# Pseudomonas aeruginosa 3-isopropylmalate dehydratase (PA3289) [Q9HYV4]

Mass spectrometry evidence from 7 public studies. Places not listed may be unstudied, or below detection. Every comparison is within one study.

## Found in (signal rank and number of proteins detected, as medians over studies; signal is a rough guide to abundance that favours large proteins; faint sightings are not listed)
cultured cells (Pseudomonas aeruginosa with Pseudomonas phage WCHPA-P1)  #1800 of 3400 (1 study)
cultured cells  #2000 of 3800 (4 studies, 1100 to 2300)

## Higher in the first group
hydrogen peroxide (2 h) vs untreated 2 h control, in Pseudomonas aeruginosa clinical isolate LESB58 grown in cation-adjusted Mueller-Hinton broth: 2.5× (n=4)

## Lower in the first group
oxaborole-resistant mutant 5 vs wild type, in Pseudomonas aeruginosa cultured in LB medium to early stationary phase: 1.6× (n=4)
oxaborole-resistant mutant 7 vs wild type, in Pseudomonas aeruginosa cultured in LB medium to early stationary phase: 2× (n=4)
oxaborole-resistant mutant 10 vs wild type, in Pseudomonas aeruginosa cultured in LB medium to early stationary phase: 2.3× (n=4)
oxaborole-resistant mutant 11 vs wild type, in Pseudomonas aeruginosa cultured in LB medium to early stationary phase: 2× (n=4)